Cricetulus griseus I79_008035 (HCLS1-associated protein X-1)

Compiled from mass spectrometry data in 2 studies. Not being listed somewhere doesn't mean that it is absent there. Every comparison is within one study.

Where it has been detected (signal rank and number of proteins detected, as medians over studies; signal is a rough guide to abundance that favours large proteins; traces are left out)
CHO-K1 cells; no. 2700 of 5500 (1 study)
CHO-K1GS cells; no. 2600 of 4700 (1 study)

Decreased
stationary phase (168 h) vs exponential growth phase (96 h), in non-antibody-producing CHO-K1GS cells grown in shake-flask culture: 1.5× (n=4)